glod5 – Glyoxalase domain-containing protein 5 in Xenopus tropicalis

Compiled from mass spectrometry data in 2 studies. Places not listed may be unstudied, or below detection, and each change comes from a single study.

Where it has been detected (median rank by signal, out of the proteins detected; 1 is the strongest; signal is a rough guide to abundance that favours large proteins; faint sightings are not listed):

* embryo | no. 560 of 1900 (1 study)
* toe tip with claw | no. 1100 of 2100 (1 study)

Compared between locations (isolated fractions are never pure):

* clawed inner toe tips vs back skin, in Xenopus tropicalis: quantified only in clawed toe (n=3)